# Kdm2b Lysine-specific demethylase 2B in Rattus norvegicus

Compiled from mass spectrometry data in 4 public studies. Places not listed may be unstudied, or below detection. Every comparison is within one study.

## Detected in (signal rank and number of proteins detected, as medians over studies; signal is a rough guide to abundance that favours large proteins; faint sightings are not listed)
• heart primordium — rank 3400 of 7200 (1 study)
• INS-1E cells — rank 5700 of 10000 (1 study)

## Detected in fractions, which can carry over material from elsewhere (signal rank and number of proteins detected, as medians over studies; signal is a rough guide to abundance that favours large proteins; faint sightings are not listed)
• INS-1E cells, nucleus — rank 2600 of 9300 (1 study)

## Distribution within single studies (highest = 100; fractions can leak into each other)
• fractions of INS-1E cells: nucleus 100, membranes 36, whole 20, cytoplasm 13

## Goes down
• membrane-enriched fraction of rat L6 myoblast cell line differentiated into myotubes; 7-day myotubes vs undifferentiated myoblasts: 1.4-fold (n=3)

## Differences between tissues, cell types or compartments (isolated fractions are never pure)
• Rattus norvegicus INS-1E cells; cytoplasm vs total lysate: 2-fold lower (n=3)
• Rattus norvegicus INS-1E cells; nucleus vs total lysate: 4.4-fold higher (n=3)

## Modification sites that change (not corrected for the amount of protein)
• T237 phosphorylation (F1LLW9): differentiated rat L6 myotubes; hyperosmotic stress vs untreated: 3.4-fold higher (n=3)